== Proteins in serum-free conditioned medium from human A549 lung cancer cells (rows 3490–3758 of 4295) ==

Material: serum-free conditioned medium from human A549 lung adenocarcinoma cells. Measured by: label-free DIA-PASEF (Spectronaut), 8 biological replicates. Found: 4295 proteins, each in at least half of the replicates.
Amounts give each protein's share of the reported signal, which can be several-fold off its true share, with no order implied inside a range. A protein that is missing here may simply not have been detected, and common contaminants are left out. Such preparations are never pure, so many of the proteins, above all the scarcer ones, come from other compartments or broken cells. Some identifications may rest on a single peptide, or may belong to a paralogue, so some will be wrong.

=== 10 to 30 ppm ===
ABCG2 (Broad substrate specificity ATP-binding cassette transporter ABCG2) [Q9UNQ0]: annotated in: cell membrane and apical cell membrane; ABHD11 (sn-1-specific diacylglycerol lipase ABHD11) [Q8NFV4]: annotated in: mitochondrion; ACAA1 (3-ketoacyl-CoA thiolase, peroxisomal) [P09110]: annotated in: peroxisome; ADAMTS15 (A disintegrin and metalloproteinase with thrombospondin motifs 15) [Q8TE58]: annotated in: secreted and extracellular space; ADD2 (Beta-adducin) [P35612]: annotated in: cytoplasm and cytoskeleton; AFG3L2 (Mitochondrial inner membrane m-AAA protease component AFG3L2) [Q9Y4W6]: annotated in: mitochondrion; AKAP1 (A-kinase anchor protein 1, mitochondrial) [Q92667]: annotated in: mitochondrion; AKAP8L (A-kinase anchor protein 8-like) [Q9ULX6]: annotated in: nucleus and pml body; ALDH5A1 (Succinate-semialdehyde dehydrogenase, mitochondrial) [P51649]: annotated in: mitochondrion; ALG13 (UDP-N-acetylglucosamine transferase subunit ALG13) [Q9NP73]: annotated in: endoplasmic reticulum; AP1S2 (AP-1 complex subunit sigma-2) [P56377]: annotated in: Golgi and cytoplasmic vesicle membrane; AP1S3 (AP-1 complex subunit sigma-3) [Q96PC3]: annotated in: Golgi and cytoplasmic vesicle membrane; ARHGEF2 (Rho guanine nucleotide exchange factor 2) [Q92974]: annotated in: cytoplasm and cytoskeleton; ARL6IP1 (ADP-ribosylation factor-like protein 6-interacting protein 1) [Q15041]: annotated in: endomembrane system and endoplasmic reticulum; ASRGL1 (Isoaspartyl peptidase/L-asparaginase) [Q7L266]: annotated in: cytoplasm; ATG5 (Autophagy protein 5) [Q9H1Y0]: annotated in: cytoplasm and preautophagosomal structure membrane; ATP5F1E/ATP5F1EP2 (ATP synthase F(1) complex subunit epsilon, mitochondrial) [P56381]: annotated in: mitochondrion; ATP5PO (ATP synthase peripheral stalk subunit OSCP, mitochondrial) [P48047]: annotated in: mitochondrion; BAIAP2 (BAR/IMD domain-containing adapter protein 2) [Q9UQB8]: annotated in: cytoplasm and membrane; BCL9L (B-cell CLL/lymphoma 9-like protein) [Q86UU0]: annotated in: nucleus; BGN (Biglycan) [P21810]: annotated in: secreted and extracellular space; BIRC6 (Dual E2 ubiquitin-conjugating enzyme/E3 ubiquitin-protein ligase BIRC6) [Q9NR09]: annotated in: Golgi and endosome; BLOC1S1 (Biogenesis of lysosome-related organelles complex 1 subunit 1) [P78537]: annotated in: mitochondrion and cytoplasm; BMS1 (Ribosome biogenesis protein BMS1 homolog) [Q14692]: annotated in: nucleus and nucleolus; BOD1L1 (Biorientation of chromosomes in cell division protein 1-like 1) [Q8NFC6]: annotated in: chromosome; BORCS7 (BLOC-1-related complex subunit 7) [Q96B45]: annotated in: lysosome; BRD3 (Bromodomain-containing protein 3) [Q15059]: annotated in: nucleus and chromosome; C1QL4 (Complement C1q-like protein 4) [Q86Z23]: annotated in: secreted; CAV2 (Caveolin-2) [P51636]: annotated in: nucleus and cytoplasm; CCNH (Cyclin-H) [P51946]: annotated in: nucleus.
CD276 (CD276 antigen) [Q5ZPR3]: annotated in: membrane; CD320 (CD320 antigen) [Q9NPF0]: annotated in: cell membrane; CD47 (Leukocyte surface antigen CD47) [Q08722]: annotated in: cell membrane; CDC26 (Anaphase-promoting complex subunit CDC26) [Q8NHZ8]: annotated in: nucleus; CDC42BPB (Serine/threonine-protein kinase MRCK beta) [Q9Y5S2]: annotated in: cytoplasm and cell membrane; CDK6 (Cyclin-dependent kinase 6) [Q00534]: annotated in: cytoplasm and nucleus; CEBPB (CCAAT/enhancer-binding protein beta) [P17676]: annotated in: nucleus and cytoplasm; CERT1 (Ceramide transfer protein) [Q9Y5P4]: annotated in: cytoplasm and Golgi; CHAF1B (Chromatin assembly factor 1 subunit B) [Q13112]: annotated in: nucleus and cytoplasm; CHML (Rab proteins geranylgeranyltransferase component A 2) [P26374]: annotated in: cytoplasm and cytosol; CHST12 (Carbohydrate sulfotransferase 12) [Q9NRB3]: annotated in: Golgi; CLASP2 (CLIP-associating protein 2) [O75122]: annotated in: cytoplasm and cytoskeleton; CLPTM1 (Putative lipid scramblase CLPTM1) [O96005]: annotated in: membrane; CLSTN3 (Calsyntenin-3) [Q9BQT9]: annotated in: postsynaptic cell membrane and endoplasmic reticulum; CMTR1 (Cap-specific mRNA (nucleoside-2'-O-)-methyltransferase 1) [Q8N1G2]: annotated in: nucleus; CNOT2 (CCR4-NOT transcription complex subunit 2) [Q9NZN8]: annotated in: cytoplasm and nucleus; CNOT9 (CCR4-NOT transcription complex subunit 9) [Q92600]: annotated in: nucleus and cytoplasm; COL14A1 (Collagen alpha-1(XIV) chain) [Q05707]: annotated in: secreted and extracellular space; COMMD10 (COMM domain-containing protein 10) [Q9Y6G5]: annotated in: cytoplasm and nucleus; COMMD8 (COMM domain-containing protein 8) [Q9NX08]: annotated in: cytoplasm and nucleus; CPQ (Carboxypeptidase Q) [Q9Y646]: annotated in: endoplasmic reticulum and Golgi; CPVL (Probable serine carboxypeptidase CPVL) [Q9H3G5]; CRABP2 (Cellular retinoic acid-binding protein 2) [P29373]: annotated in: cytoplasm and endoplasmic reticulum; DCTN6 (Dynactin subunit 6) [O00399]: annotated in: cytoplasm and cytoskeleton; DDOST (Dolichyl-diphosphooligosaccharide--protein glycosyltransferase 48 kDa subunit) [P39656]: annotated in: endoplasmic reticulum; DDX10 (Probable ATP-dependent RNA helicase DDX10) [Q13206]: annotated in: cytoplasm and nucleus; DDX47 (Probable ATP-dependent RNA helicase DDX47) [Q9H0S4]: annotated in: nucleus and nucleolus; DIDO1 (Death-inducer obliterator 1) [Q9BTC0]: annotated in: cytoplasm and nucleus; DLGAP4 (Disks large-associated protein 4) [Q9Y2H0]: annotated in: membrane; DNAJC21 (DnaJ homolog subfamily C member 21) [Q5F1R6]: annotated in: cytoplasm and nucleus.
EFNB2 (Ephrin-B2) [P52799]: annotated in: cell membrane and cell junction; EGFL7 (Epidermal growth factor-like protein 7) [Q9UHF1]: annotated in: secreted and extracellular space; EIF2D (Eukaryotic translation initiation factor 2D) [P41214]: annotated in: cytoplasm; EML3 (Echinoderm microtubule-associated protein-like 3) [Q32P44]: annotated in: cytoplasm and cytoskeleton; EPB41 (Protein 4.1) [P11171]: annotated in: cytoplasm and cytoskeleton; EPN2 (Epsin-2) [O95208]: annotated in: cytoplasm and cytoplasmic vesicle; ERICH5 (Glutamate-rich protein 5) [Q6P6B1]; EXOC8 (Exocyst complex component 8) [Q8IYI6]: annotated in: cytoplasm and perinuclear region; EYA3 (Protein phosphatase EYA3) [Q99504]: annotated in: cytoplasm and nucleus; FAM177A1 (Protein FAM177A1) [Q8N128]; FBP1 (Fructose-1,6-bisphosphatase 1) [P09467]; FECH (Ferrochelatase, mitochondrial) [P22830]: annotated in: mitochondrion; FUT3 (3-galactosyl-N-acetylglucosaminide 4-alpha-L-fucosyltransferase FUT3) [P21217]: annotated in: Golgi; GABARAP (Gamma-aminobutyric acid receptor-associated protein) [O95166]: annotated in: cytoplasmic vesicle and autophagosome membrane; GALT (Galactose-1-phosphate uridylyltransferase) [P07902]; GAN (Gigaxonin) [Q9H2C0]: annotated in: cytoplasm and cytoskeleton; GAR1 (H/ACA ribonucleoprotein complex subunit 1) [Q9NY12]: annotated in: nucleus and nucleolus; GAS6 (Growth arrest-specific protein 6) [Q14393]: annotated in: secreted; GBF1 (Golgi-specific brefeldin A-resistance guanine nucleotide exchange factor 1) [Q92538]: annotated in: Golgi and endoplasmic reticulum; GIGYF2 (GRB10-interacting GYF protein 2) [Q6Y7W6]; GINS3 (DNA replication complex GINS protein PSF3) [Q9BRX5]: annotated in: nucleus and chromosome; GMDS (GDP-mannose 4,6 dehydratase) [O60547]; GNG10 (Guanine nucleotide-binding protein G(I)/G(S)/G(O) subunit gamma-10) [P50151]: annotated in: cell membrane; GNL1 (Guanine nucleotide-binding protein-like 1) [P36915]; GPC4 (Glypican-4) [O75487]: annotated in: cell membrane and secreted; GTF2A1 (Transcription initiation factor IIA subunit 1) [P52655]: annotated in: nucleus; GTF2A2 (Transcription initiation factor IIA subunit 2) [P52657]: annotated in: nucleus; GTF3C4 (General transcription factor 3C polypeptide 4) [Q9UKN8]: annotated in: nucleus; GTF3C5 (General transcription factor 3C polypeptide 5) [Q9Y5Q8]: annotated in: nucleus; GUK1 (Guanylate kinase) [Q16774]: annotated in: photoreceptor inner segment and cytoplasm.
HEATR1 (HEAT repeat-containing protein 1) [Q9H583]: annotated in: nucleus and nucleolus; HMGN4 (High mobility group nucleosome-binding domain-containing protein 4) [O00479]: annotated in: nucleus; HNRNPLL (Heterogeneous nuclear ribonucleoprotein L-like) [Q8WVV9]; IGF2BP3 (Insulin-like growth factor 2 mRNA-binding protein 3) [O00425]: annotated in: nucleus and cytoplasm; INPP5A (Inositol polyphosphate-5-phosphatase A) [Q14642]: annotated in: cell membrane and cell projection; IQGAP2 (Ras GTPase-activating-like protein IQGAP2) [Q13576]; ITSN1 (Intersectin-1) [Q15811]: annotated in: endomembrane system and synapse; KIAA1217 (Sickle tail protein homolog) [Q5T5P2]: annotated in: cytoplasm and cytoskeleton; KIF1B (Kinesin-like protein KIF1B) [O60333]: annotated in: cytoplasm and cytoskeleton; KIF4B (Chromosome-associated kinesin KIF4B) [Q2VIQ3]: annotated in: nucleus and cytoplasm; KIN (DNA/RNA-binding protein KIN17) [O60870]: annotated in: nucleus and cytoplasm; KNTC1 (Kinetochore-associated protein 1) [P50748]: annotated in: cytoplasm and nucleus; LARP7 (La-related protein 7) [Q4G0J3]: annotated in: nucleus and nucleoplasm; LEMD3 (Inner nuclear membrane protein Man1) [Q9Y2U8]: annotated in: nucleus; LLGL1 (Lethal(2) giant larvae protein homolog 1) [Q15334]: annotated in: early endosome membrane and Golgi; LRPAP1 (Alpha-2-macroglobulin receptor-associated protein) [P30533]: annotated in: rough endoplasmic reticulum lumen and endoplasmic reticulum; LUM (Lumican) [P51884]: annotated in: secreted and extracellular space; MAGED2 (Melanoma-associated antigen D2) [Q9UNF1]; MECR (Enoyl-[acyl-carrier-protein] reductase, mitochondrial) [Q9BV79]: annotated in: mitochondrion and cytoplasm; MEF2D (Myocyte-specific enhancer factor 2D) [Q14814]: annotated in: nucleus; MIER1 (Mesoderm induction early response protein 1) [Q8N108]: annotated in: nucleus and cytoplasm; MLPH (Melanophilin) [Q9BV36]: annotated in: cytoplasm; MMUT (Methylmalonyl-CoA mutase, mitochondrial) [P22033]: annotated in: mitochondrion and cytoplasm; MNAT1 (CDK-activating kinase assembly factor MAT1) [P51948]: annotated in: nucleus; MPG (DNA-3-methyladenine glycosylase) [P29372]: annotated in: cytoplasm and mitochondrion; MPHOSPH8 (M-phase phosphoprotein 8) [Q99549]: annotated in: nucleus and chromosome; MRPL39 (Large ribosomal subunit protein mL39) [Q9NYK5]: annotated in: mitochondrion; MRPL50 (Large ribosomal subunit protein mL50) [Q8N5N7]: annotated in: mitochondrion; MTMR2 (Phosphatidylinositol-3,5-bisphosphate 3-phosphatase MTMR2) [Q13614]: annotated in: cytoplasm and early endosome membrane; MTMR9 (Myotubularin-related protein 9) [Q96QG7]: annotated in: cytoplasm and cell projection.
MVB12B (Multivesicular body subunit 12B) [Q9H7P6]: annotated in: endosome and late endosome membrane; MYO7B (Unconventional myosin-VIIb) [Q6PIF6]: annotated in: cytoplasm and cytoskeleton; NCOR2 (Nuclear receptor corepressor 2) [Q9Y618]: annotated in: nucleus; NCSTN (Nicastrin) [Q92542]: annotated in: membrane and cytoplasmic vesicle membrane; NDUFS4 (NADH dehydrogenase [ubiquinone] iron-sulfur protein 4, mitochondrial) [O43181]: annotated in: mitochondrion; NF2 (Merlin) [P35240]: annotated in: cell projection and filopodium membrane; NFKB2 (Nuclear factor NF-kappa-B p100 subunit) [Q00653]: annotated in: nucleus and cytoplasm; NHEJ1 (Non-homologous end-joining factor 1) [Q9H9Q4]: annotated in: nucleus and chromosome; NLRP2 (NACHT, LRR and PYD domains-containing protein 2) [Q9NX02]: annotated in: cytoplasm; NOL7 (U3 small nucleolar RNA-associated protein NOL7) [Q9UMY1]: annotated in: nucleus and nucleolus; NT5DC3 (5'-nucleotidase domain-containing protein 3) [Q86UY8]; NUDT15 (Nucleotide triphosphate diphosphatase NUDT15) [Q9NV35]; NUP54 (Nucleoporin p54) [Q7Z3B4]: annotated in: nucleus and nuclear pore complex; NUP62 (Nuclear pore glycoprotein p62) [P37198]: annotated in: nucleus and nuclear pore complex; OTUD4 (OTU domain-containing protein 4) [Q01804]: annotated in: cytoplasm and nucleus; OXSM (3-oxoacyl-[acyl-carrier-protein] synthase, mitochondrial) [Q9NWU1]: annotated in: mitochondrion; PACS1 (Phosphofurin acidic cluster sorting protein 1) [Q6VY07]: annotated in: Golgi; PARVB (Beta-parvin) [Q9HBI1]: annotated in: cell junction and focal adhesion; PCDHB5 (Protocadherin beta-5) [Q9Y5E4]: annotated in: cell membrane; PCDHGB1 (Protocadherin gamma-B1) [Q9Y5G3]: annotated in: cell membrane; PCYT2 (Ethanolamine-phosphate cytidylyltransferase) [Q99447]; PDE5A (cGMP-specific 3',5'-cyclic phosphodiesterase) [O76074]; PEF1 (Peflin) [Q9UBV8]: annotated in: cytoplasm and endoplasmic reticulum; PEG10 (Retrotransposon-derived protein PEG10) [Q86TG7]: annotated in: extracellular vesicle membrane and cytoplasm; PGF (Placenta growth factor) [P49763]: annotated in: secreted; PHF6 (PHD finger protein 6) [Q8IWS0]: annotated in: nucleus and nucleolus; PIP5K1A (Phosphatidylinositol 4-phosphate 5-kinase type-1 alpha) [Q99755]: annotated in: cell membrane and cytoplasm; PLEKHA5 (Pleckstrin homology domain-containing family A member 5) [Q9HAU0]: annotated in: cytoplasm; PLK1 (Serine/threonine-protein kinase PLK1) [P53350]: annotated in: nucleus and chromosome; PLSCR1 (Phospholipid scramblase 1) [O15162]: annotated in: cell membrane and nucleus.
PMF1 (Polyamine-modulated factor 1) [Q6P1K2]: annotated in: nucleus and chromosome; POLA1 (DNA polymerase alpha catalytic subunit) [P09884]: annotated in: nucleus and cytoplasm; POLDIP3 (Polymerase delta-interacting protein 3) [Q9BY77]: annotated in: nucleus and cytoplasm; POLR1B (DNA-directed RNA polymerase I subunit RPA2) [Q9H9Y6]: annotated in: nucleus and nucleolus; POLR3C (DNA-directed RNA polymerase III subunit RPC3) [Q9BUI4]: annotated in: nucleus; POP7 (Ribonuclease P protein subunit p20) [O75817]: annotated in: nucleus and nucleolus; POU2F1 (POU domain, class 2, transcription factor 1) [P14859]: annotated in: nucleus; PPFIA1 (Liprin-alpha-1) [Q13136]: annotated in: cytoplasm and cell cortex; PPP1R11 (E3 ubiquitin-protein ligase PPP1R11) [O60927]; PPP1R21 (Protein phosphatase 1 regulatory subunit 21) [Q6ZMI0]: annotated in: early endosome; PRKCI (Protein kinase C iota type) [P41743]: annotated in: cytoplasm and membrane; PUM1 (Pumilio homolog 1) [Q14671]: annotated in: cytoplasm and p-body; PYCR3 (Pyrroline-5-carboxylate reductase 3) [Q53H96]: annotated in: cytoplasm; Q6ZSR9 (Uncharacterized protein FLJ45252); RALA (Ras-related protein Ral-A) [P11233]: annotated in: cell membrane and cleavage furrow; RANGRF (Ran guanine nucleotide release factor) [Q9HD47]: annotated in: nucleus and cytoplasm; RB1 (Retinoblastoma-associated protein) [P06400]: annotated in: nucleus and cytoplasm; RECK (Reversion-inducing cysteine-rich protein with Kazal motifs) [O95980]: annotated in: cell membrane; RELCH (RAB11-binding protein RELCH) [Q9P260]: annotated in: recycling endosome and Golgi; REPS1 (RalBP1-associated Eps domain-containing protein 1) [Q96D71]: annotated in: membrane and clathrin-coated pit; RHOF (Rho-related GTP-binding protein RhoF) [Q9HBH0]: annotated in: cell membrane and cytoplasm; RNF25 (E3 ubiquitin-protein ligase RNF25) [Q96BH1]: annotated in: cytoplasm; RPL37A (Large ribosomal subunit protein eL43) [P61513]: annotated in: cytoplasm; RPL38 (Large ribosomal subunit protein eL38) [P63173]: annotated in: cytoplasm; RPN1 (Dolichyl-diphosphooligosaccharide--protein glycosyltransferase subunit 1) [P04843]: annotated in: endoplasmic reticulum and melanosome; RPS6KA1 (Ribosomal protein S6 kinase alpha-1) [Q15418]: annotated in: nucleus and cytoplasm; RRP12 (RRP12-like protein) [Q5JTH9]: annotated in: nucleus and nucleolus; RWDD4 (RWD domain-containing protein 4) [Q6NW29]; SCAF11 (Protein SCAF11) [Q99590]: annotated in: nucleus; SDF2 (Stromal cell-derived factor 2) [Q99470]: annotated in: secreted.
SEC14L4 (SEC14-like protein 4) [Q9UDX3]; SEC24D (Protein transport protein Sec24D) [O94855]: annotated in: cytoplasmic vesicle and copii-coated vesicle membrane; SEH1L (Nucleoporin SEH1) [Q96EE3]: annotated in: chromosome and centromere; SEPTIN6 (Septin-6) [Q14141]: annotated in: cytoplasm and cytoskeleton; SGO2 (Shugoshin 2) [Q562F6]: annotated in: nucleus and chromosome; SH3PXD2B (SH3 and PX domain-containing protein 2B) [A1X283]: annotated in: cytoplasm and cell projection; SIPA1L3 (Signal-induced proliferation-associated 1-like protein 3) [O60292]: annotated in: apical cell membrane; SKIC2 (Superkiller complex protein 2) [Q15477]: annotated in: nucleus and cytoplasm; SLC39A6 (Zinc transporter ZIP6) [Q13433]: annotated in: cell membrane and cell projection; SLC44A1 (Choline transporter-like protein 1) [Q8WWI5]: annotated in: cell membrane and mitochondrion; SLC4A2 (Anion exchange protein 2) [P04920]: annotated in: apical cell membrane and basolateral cell membrane; SLC6A6 (Sodium- and chloride-dependent taurine transporter) [P31641]: annotated in: cell membrane; SMARCA1 (SWI/SNF-related matrix-associated actin-dependent regulator of chromatin subfamily A member 1) [P28370]: annotated in: nucleus and chromosome; SMARCD1 (SWI/SNF-related matrix-associated actin-dependent regulator of chromatin subfamily D member 1) [Q96GM5]: annotated in: nucleus; SNX8 (Sorting nexin-8) [Q9Y5X2]: annotated in: early endosome membrane; SP100 (Nuclear autoantigen Sp-100) [P23497]: annotated in: nucleus and pml body; SPG21 (Maspardin) [Q9NZD8]: annotated in: cytoplasm and cytosol; SQOR (Sulfide:quinone oxidoreductase, mitochondrial) [Q9Y6N5]: annotated in: mitochondrion; SRGAP1 (SLIT-ROBO Rho GTPase-activating protein 1) [Q7Z6B7]; SRPK2 (SRSF protein kinase 2) [P78362]: annotated in: cytoplasm and nucleus; SRPRA (Signal recognition particle receptor subunit alpha) [P08240]: annotated in: endoplasmic reticulum; STAG1 (Cohesin subunit SA-1) [Q8WVM7]: annotated in: nucleus and chromosome; STIM1 (Stromal interaction molecule 1) [Q13586]: annotated in: cell membrane and endoplasmic reticulum; SYNM (Synemin) [O15061]: annotated in: cytoplasm and cytoskeleton; SYT12 (Synaptotagmin-12) [Q8IV01]: annotated in: cytoplasmic vesicle and secretory vesicle; TAF10 (Transcription initiation factor TFIID subunit 10) [Q12962]: annotated in: nucleus; TBC1D22A (TBC1 domain family member 22A) [Q8WUA7]; TBK1 (Serine/threonine-protein kinase TBK1) [Q9UHD2]: annotated in: cytoplasm; THOC1 (THO complex subunit 1) [Q96FV9]: annotated in: nucleus and nucleoplasm; THOC6 (THO complex subunit 6) [Q86W42]: annotated in: nucleus.
TM9SF3 (Transmembrane 9 superfamily member 3) [Q9HD45]: annotated in: membrane; TMSB15A/TMSB15B (Thymosin beta-15A) [P0CG34]: annotated in: cytoplasm and cytoskeleton; TOMM34 (Mitochondrial import receptor subunit TOM34) [Q15785]: annotated in: cytoplasm and mitochondrion; TRIP13 (Pachytene checkpoint protein 2 homolog) [Q15645]; TRIP4 (Activating signal cointegrator 1) [Q15650]: annotated in: nucleus and cytoplasm; TTC13 (Tetratricopeptide repeat protein 13) [Q8NBP0]; TTC4 (Tetratricopeptide repeat protein 4) [O95801]: annotated in: nucleus and nucleoplasm; TTLL5 (Tubulin polyglutamylase TTLL5) [Q6EMB2]: annotated in: cell projection and cilium; TYRO3 (Tyrosine-protein kinase receptor TYRO3) [Q06418]: annotated in: cell membrane; UBE2C (Ubiquitin-conjugating enzyme E2 C) [O00762]; UBE2Q1 (Ubiquitin-conjugating enzyme E2 Q1) [Q7Z7E8]: annotated in: nucleus and cell projection; UBE4A (Ubiquitin conjugation factor E4 A) [Q14139]: annotated in: cytoplasm; UBQLN2 (Ubiquilin-2) [Q9UHD9]: annotated in: cytoplasm and nucleus; UBTF (Nucleolar transcription factor 1) [P17480]: annotated in: nucleus and nucleolus; UHRF1 (E3 ubiquitin-protein ligase UHRF1) [Q96T88]: annotated in: nucleus; UNG (Uracil-DNA glycosylase) [P13051]: annotated in: mitochondrion and nucleus; UNK (RING finger protein unkempt homolog) [Q9C0B0]: annotated in: cytoplasm; USP4 (Ubiquitin carboxyl-terminal hydrolase 4) [Q13107]: annotated in: cytoplasm and nucleus; VGF (Neurosecretory protein VGF) [O15240]: annotated in: secreted and cytoplasmic vesicle; VPS33B (Vacuolar protein sorting-associated protein 33B) [Q9H267]: annotated in: late endosome membrane and lysosome; WASHC5 (WASH complex subunit 5) [Q12768]: annotated in: cytoplasm and cytosol; WDR3 (WD repeat-containing protein 3) [Q9UNX4]: annotated in: nucleus and nucleolus; WDR44 (WD repeat-containing protein 44) [Q5JSH3]: annotated in: cytoplasm and cytosol; WIPF1 (WAS/WASL-interacting protein family member 1) [O43516]: annotated in: cytoplasmic vesicle and cytoplasm; XIAP (E3 ubiquitin-protein ligase XIAP) [P98170]: annotated in: cytoplasm and nucleus; YIPF6 (Protein YIPF6) [Q96EC8]: annotated in: Golgi; ZC3H4 (Zinc finger CCCH domain-containing protein 4) [Q9UPT8]: annotated in: chromosome; ZMYND8 (MYND-type zinc finger-containing chromatin reader ZMYND8) [Q9ULU4]: annotated in: nucleus and chromosome; ZRANB2 (Zinc finger Ran-binding domain-containing protein 2) [O95218]: annotated in: nucleus; ZWILCH (Protein zwilch homolog) [Q9H900]: annotated in: chromosome and centromere.

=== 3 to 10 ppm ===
B3GLCT (Beta-1,3-glucosyltransferase) [Q6Y288]: annotated in: endoplasmic reticulum; C2 (Complement C2) [P06681]: annotated in: secreted and cell surface; CAMSAP2 (Calmodulin-regulated spectrin-associated protein 2) [Q08AD1]: annotated in: cytoplasm and cytoskeleton; CDK5RAP3 (CDK5 regulatory subunit-associated protein 3) [Q96JB5]: annotated in: endoplasmic reticulum and cytoplasm; CSNK1A1 (Casein kinase I isoform alpha) [P48729]: annotated in: cytoplasm and cytoskeleton; CTNNBIP1 (Beta-catenin-interacting protein 1) [Q9NSA3]: annotated in: cytoplasm and nucleus; FAM98B (Protein FAM98B) [Q52LJ0]: annotated in: nucleus and cytoplasm; GALK2 (N-acetylgalactosamine kinase) [Q01415]; KCTD12 (BTB/POZ domain-containing protein KCTD12) [Q96CX2]: annotated in: presynaptic cell membrane and postsynaptic cell membrane; LAMTOR1 (Ragulator complex protein LAMTOR1) [Q6IAA8]: annotated in: lysosome and late endosome membrane; LIMD2 (LIM domain-containing protein 2) [Q9BT23]: annotated in: cytoplasm and nucleus; LRRC20 (Leucine-rich repeat-containing protein 20) [Q8TCA0]; MAP3K7 (Mitogen-activated protein kinase kinase kinase 7) [O43318]: annotated in: cytoplasm and cell membrane; MAP4K5 (Mitogen-activated protein kinase kinase kinase kinase 5) [Q9Y4K4]: annotated in: cytoplasm; MRPS23 (Small ribosomal subunit protein mS23) [Q9Y3D9]: annotated in: mitochondrion; PAF1 (RNA polymerase II-associated factor 1 homolog) [Q8N7H5]: annotated in: nucleus; PARG (Poly(ADP-ribose) glycohydrolase) [Q86W56]: annotated in: nucleus and cytoplasm; PDGFRB (Platelet-derived growth factor receptor beta) [P09619]: annotated in: cell membrane and cytoplasmic vesicle; PRKRA (Interferon-inducible double-stranded RNA-dependent protein kinase activator A) [O75569]: annotated in: cytoplasm and perinuclear region.
PTP4A1 (Protein tyrosine phosphatase type IVA 1) [Q93096]: annotated in: cell membrane and early endosome; RNASEH2B (Ribonuclease H2 subunit B) [Q5TBB1]: annotated in: nucleus; STX10 (Syntaxin-10) [O60499]: annotated in: Golgi; TCEAL4 (Transcription elongation factor A protein-like 4) [Q96EI5]: annotated in: nucleus; TNFRSF11B (Tumor necrosis factor receptor superfamily member 11B) [O00300]: annotated in: secreted; TYMS (Thymidylate synthase) [P04818]: annotated in: nucleus and cytoplasm; UQCRH (Cytochrome b-c1 complex subunit 6, mitochondrial) [P07919]: annotated in: mitochondrion; UTP3 (Something about silencing protein 10) [Q9NQZ2]: annotated in: nucleus and nucleolus; ZC3H18 (Zinc finger CCCH domain-containing protein 18) [Q86VM9]: annotated in: nucleus; ZMAT2 (Zinc finger matrin-type protein 2) [Q96NC0]: annotated in: nucleus.